== Mouse hippocampus proteome 4 hours after pilocarpine-induced status epilepticus versus sham injection ==

Adult male C57BL/6N mice were given pilocarpine, a muscarinic acetylcholine receptor agonist that triggers prolonged seizures (status epilepticus), or saline as a sham. Both groups were pretreated with scopolamine methyl nitrate to limit peripheral effects and received diazepam 40 minutes after seizure onset. Only pilocarpine-injected animals that developed status epilepticus were used. Whole hippocampi were collected 4 hours after injection and compared by isobaric-tag proteomics. The study set out to test whether ATP-binding cassette transporters, which pump drugs out of brain endothelial cells, change in amount after seizures. Contrary to the common view that seizures raise P-glycoprotein expression, ABC transporter levels changed only slightly (within about 12%). The stronger efflux seen after seizures was therefore attributed to functional regulation rather than to more transporter protein.

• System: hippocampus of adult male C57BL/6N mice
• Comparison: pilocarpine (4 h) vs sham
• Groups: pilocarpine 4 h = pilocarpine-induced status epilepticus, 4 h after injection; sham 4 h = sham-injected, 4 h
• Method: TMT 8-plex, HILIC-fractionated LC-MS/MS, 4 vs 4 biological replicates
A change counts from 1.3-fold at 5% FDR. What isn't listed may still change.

Of 1009 proteins tested, none was higher and 4 lower in “pilocarpine 4 h” than in “sham 4 h”.

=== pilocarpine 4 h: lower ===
Gene	Name	Fold change	Replicates agreeing
Ptk2b	Protein-tyrosine kinase 2-beta	1.8×	4/4
Vps35	Vacuolar protein sorting-associated protein 35	1.8×	4/4
Dmap1	DNA methyltransferase 1-associated protein 1	1.4×	4/4
Rps9	Small ribosomal subunit protein uS4	1.3×	4/4

At this early time point the proteome is almost unchanged, and the few proteins that pass the test are all modestly lower. They include the calcium-dependent tyrosine kinase Ptk2b and the retromer core subunit Vps35.